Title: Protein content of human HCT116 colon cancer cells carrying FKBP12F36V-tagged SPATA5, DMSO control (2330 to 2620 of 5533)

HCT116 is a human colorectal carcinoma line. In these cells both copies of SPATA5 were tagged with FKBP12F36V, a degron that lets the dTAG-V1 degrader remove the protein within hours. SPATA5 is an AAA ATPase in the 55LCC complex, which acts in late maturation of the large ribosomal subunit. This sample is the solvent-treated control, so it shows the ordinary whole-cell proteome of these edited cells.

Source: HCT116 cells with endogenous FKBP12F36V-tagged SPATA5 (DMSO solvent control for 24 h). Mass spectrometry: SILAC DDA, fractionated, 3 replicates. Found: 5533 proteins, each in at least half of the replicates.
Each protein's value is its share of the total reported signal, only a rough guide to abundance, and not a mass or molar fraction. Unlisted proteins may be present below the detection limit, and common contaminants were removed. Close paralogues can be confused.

NEK9: 40 ppm; PCYOX1: 40 ppm; MRPL58: 40 ppm; UTP3: 40 ppm; THUMPD3: 40 ppm; MRPL3: 40 ppm; ZRANB2: 40 ppm; AAAS: 40 ppm; NDRG3: 40 ppm; CASP8: 40 ppm; KIAA1671: 40 ppm; ACY1: 40 ppm.
NOP10: 40 ppm; PARVA: 40 ppm; PHLDA2: 40 ppm; MRPL28: 40 ppm; ZNF326: 40 ppm; PTPA: 40 ppm; CC2D1A: 40 ppm; NUP37: 40 ppm; CEP131: 40 ppm; SAAL1: 39 ppm; RAC2: 39 ppm; NCAPD2: 39 ppm.
GMPPA: 39 ppm; ECPAS: 39 ppm; YY1: 39 ppm; DNAJC11: 39 ppm; SRSF4: 39 ppm; MAPKAPK3: 39 ppm; DDX31: 39 ppm; TMX2: 39 ppm; GMPPB: 39 ppm; OCLN: 39 ppm; M0QYT0 (RRM domain-containing protein): 39 ppm; C9orf78: 39 ppm.
CDC123: 39 ppm; MAPT: 39 ppm; TMA16: 39 ppm; SPTBN2: 39 ppm; ANAPC7: 39 ppm; FDX1: 39 ppm; NELFE: 39 ppm; ATP6V0D1: 38 ppm; RAB3B: 38 ppm; HELLS: 38 ppm; MRPL24: 38 ppm; NT5C: 38 ppm.
SCAF8: 38 ppm; DIS3L2: 38 ppm; CSNK1A1: 38 ppm; PPCS: 38 ppm; DUSP23: 38 ppm; SURF4: 38 ppm; ARPC5: 38 ppm; AMPD2: 38 ppm; ARF5: 38 ppm; LRWD1: 38 ppm; SLC19A1: 38 ppm; NUP85: 38 ppm.
AGFG1: 38 ppm; MRPS17: 38 ppm; DGLUCY: 38 ppm; LIG3: 38 ppm; DNAJC5: 38 ppm; KYAT3: 38 ppm; FKBP8: 38 ppm; GLTP: 38 ppm; MGME1: 38 ppm; TPP2: 37 ppm; YTHDF3: 37 ppm; PAPSS2: 37 ppm.
EIF4EBP1: 37 ppm; USP19: 37 ppm; CIRBP: 37 ppm; REXO2: 37 ppm; SEC11A: 37 ppm; KIAA1217: 37 ppm; SAP30BP: 37 ppm; STRN: 37 ppm; COASY: 37 ppm; PTGR1: 37 ppm; CERS2: 37 ppm; ICAM1: 37 ppm.
DBT: 37 ppm; MRPL14: 37 ppm; BNIP1: 37 ppm; MAGED2: 37 ppm; WASF2: 37 ppm; NUDT2: 37 ppm; RPRD2: 37 ppm; VWA8: 37 ppm; NEMF: 37 ppm; MRPL30: 37 ppm; HACD3: 37 ppm; CYP51A1: 37 ppm.
CASP7: 36 ppm; SCAMP2: 36 ppm; CNOT9: 36 ppm; SLX9: 36 ppm; TMEM205: 36 ppm; STRN4: 36 ppm; UBE2G2: 36 ppm; UQCC2: 36 ppm; TSC22D1: 36 ppm; DHODH: 36 ppm; H1-4/H1-3: 36 ppm; PELO: 36 ppm.
SCLY: 36 ppm; MRPL23: 36 ppm; NUCKS1: 36 ppm; NIP7: 36 ppm; UPF2: 36 ppm; POLR2H: 36 ppm; GEMIN4: 36 ppm; TPD52L1: 36 ppm; FLYWCH2: 36 ppm; CHCHD6: 36 ppm; ARFIP2: 36 ppm; AGO2: 36 ppm.
IQGAP3: 36 ppm; YTHDC1: 36 ppm; RPUSD2: 36 ppm; RBP7: 35 ppm; MRPL55: 35 ppm; STK3: 35 ppm; UBE2V2: 35 ppm; NDRG1: 35 ppm; NUP188: 35 ppm; MALT1: 35 ppm; NCAPG: 35 ppm; HSF1: 35 ppm.
BIRC6: 35 ppm; GTF2E1: 35 ppm; ZNF28/ZNF765/ZNF468/…: 35 ppm; GGH: 35 ppm; DNMBP: 35 ppm; UBE3A: 35 ppm; RPE: 35 ppm; UTRN: 35 ppm; NCAPH: 35 ppm; COIL: 35 ppm; TMEM214: 35 ppm; CD2BP2: 35 ppm.
OCIAD2: 35 ppm; IMUP: 35 ppm; HRAS: 35 ppm; POM121: 35 ppm; ATP5MJ: 35 ppm; MAD1L1: 35 ppm; CAV2: 35 ppm; COPS7B: 35 ppm; TBC1D4: 35 ppm; RDH11: 35 ppm; RLIG1: 35 ppm; PRRC1: 35 ppm.
CSTF2T: 34 ppm; EMC2: 34 ppm; TOMM20: 34 ppm; TBC1D15: 34 ppm; PLD3: 34 ppm; NUP88: 34 ppm; PLOD1: 34 ppm; AP2A2: 34 ppm; TOLLIP: 34 ppm; SLC27A4: 34 ppm; CNPY3: 34 ppm; CYBA: 34 ppm.
C19orf53: 34 ppm; RAP2B: 34 ppm; SACM1L: 34 ppm; DDRGK1: 34 ppm; TSPO: 34 ppm; RTKN: 34 ppm; EHBP1L1: 34 ppm; SNX12: 34 ppm; LLGL1: 34 ppm; MAGT1: 34 ppm; CWC27: 34 ppm; SYNGR2: 34 ppm.
LIG1: 34 ppm; ATP1B1: 34 ppm; ARL8A: 34 ppm; DSC2: 34 ppm; AQR: 34 ppm; LSM14B: 34 ppm; PPIE: 34 ppm; NDUFAF4: 34 ppm; ATG3: 34 ppm; TMED4: 34 ppm; LSM6: 34 ppm; HIGD2A: 34 ppm.
MCTS1/MCTS2: 34 ppm; ECI2: 34 ppm; ECT2L: 33 ppm; HSPBP1: 33 ppm; AHNAK2: 33 ppm; LEMD2: 33 ppm; TIMM9: 33 ppm; THOC6: 33 ppm; USP9X: 33 ppm; ATP6AP1: 33 ppm; GSDMD: 33 ppm; MBOAT7: 33 ppm.
MRPS12: 33 ppm; PSMF1: 33 ppm; C11orf68: 33 ppm; GRPEL2: 33 ppm; JUNB: 33 ppm; UTP23: 33 ppm; MAIP1: 33 ppm; POLR1A: 33 ppm; DAP: 33 ppm; PRIM2: 33 ppm; ANKRD17: 33 ppm; P3H1: 33 ppm.
RAP1A: 33 ppm; GOLGA2: 33 ppm; ERLIN1: 33 ppm; SELENOI: 32 ppm; CTU2: 32 ppm; ADAM10: 32 ppm; GOLM1: 32 ppm; BCL2L1: 32 ppm; EXOSC8: 32 ppm; LUC7L: 32 ppm; ECSIT: 32 ppm; CETN2: 32 ppm.
ADA: 32 ppm; TIMM10: 32 ppm; DPF2: 32 ppm; OSTF1: 32 ppm; OXA1L: 32 ppm; GCSH: 32 ppm; MRM1: 32 ppm; PVR: 32 ppm; RPL37: 32 ppm; ALDH16A1: 32 ppm; MRPS16: 32 ppm; STARD9: 32 ppm.
DNAJB6: 32 ppm; C8orf33: 32 ppm; PQBP1: 32 ppm; ABCC1: 32 ppm; PTBP3: 32 ppm; GABARAPL2: 32 ppm; ARHGEF2: 32 ppm; MRPL41: 32 ppm; TSTD1: 31 ppm; GON7: 31 ppm; SPOUT1: 31 ppm; MFF: 31 ppm.
SEC62: 31 ppm; ERAL1: 31 ppm; TACSTD2: 31 ppm; NCBP3: 31 ppm; SPINT1: 31 ppm; CAMK2D: 31 ppm; AK6: 31 ppm; FAM114A1: 31 ppm; MRPL57: 31 ppm; NUBP1: 31 ppm; STRBP: 31 ppm; EHD2: 31 ppm.
POLR1D: 31 ppm; MAPK14: 31 ppm; ATG4B: 31 ppm; ISCU: 31 ppm; ASF1B: 31 ppm; ERCC2: 31 ppm; COX7A2L: 31 ppm; LUZP1: 31 ppm; PCYT2: 31 ppm; GNA11: 31 ppm; MCCC2: 31 ppm; DNAJC13: 31 ppm.
RPS19BP1: 31 ppm; DPEP1: 31 ppm; MCAM: 31 ppm; LPCAT1: 31 ppm; LARS2: 31 ppm; QRICH1: 31 ppm; PWP1: 31 ppm; MARK2: 31 ppm; NRBP1: 31 ppm; ARHGEF16: 30 ppm; CSNK1D: 30 ppm; SEC63: 30 ppm.
PPP6C: 30 ppm; C8orf82: 30 ppm; MEPCE: 30 ppm.